== Rattus norvegicus Cacna1a (Voltage-dependent P/Q-type calcium channel subunit alpha-1A) ==

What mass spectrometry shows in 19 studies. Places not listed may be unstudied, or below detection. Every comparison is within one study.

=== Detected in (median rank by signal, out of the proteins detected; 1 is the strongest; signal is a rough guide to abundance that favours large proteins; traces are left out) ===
* lateral septum; no. 1100 of 3800 (1 study)
* cerebellum molecular layer; no. 1700 of 5100 (1 study)
* spinal cord; no. 2200 of 6000 (2 studies, 1800 to 2700)
* testis; no. 1700 of 2900 (1 study)
* hippocampus; no. 2300 of 5200 (6 studies, 1200 to 2800)
* spleen; no. 1700 of 2600 (1 study)
* lung; no. 1800 of 2700 (1 study)
* frontal cortex; no. 2600 of 5800 (2 studies, 2300 to 2900)
* brain; no. 2500 of 3900 (3 studies, 1000 to 2700)
* cerebellar white matter; no. 2900 of 4900 (1 study)
* cerebral cortex; no. 2600 of 3900 (1 study)
* medial prefrontal cortex; no. 2800 of 4500 (1 study)
* nucleus accumbens; no. 3300 of 5900 (2 studies, 2000 to 4500)
* neurointermediate lobe of pituitary; no. 4400 of 7800 (1 study)
* INS-1E cells; no. 6700 of 10000 (1 study)

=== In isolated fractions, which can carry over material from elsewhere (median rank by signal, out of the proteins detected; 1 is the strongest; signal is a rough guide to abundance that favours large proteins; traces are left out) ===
* frontal cortex, synaptosomes; no. 1900 of 6700 (1 study)

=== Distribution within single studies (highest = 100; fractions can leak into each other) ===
* brain 100, spleen 31, testis 27, lung 24
* fractions of INS-1E cells: nucleus 100, membranes 28, whole 19

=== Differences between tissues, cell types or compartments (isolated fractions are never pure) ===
* nucleus vs total lysate, in Rattus norvegicus INS-1E cells: 4.7x higher (n=3)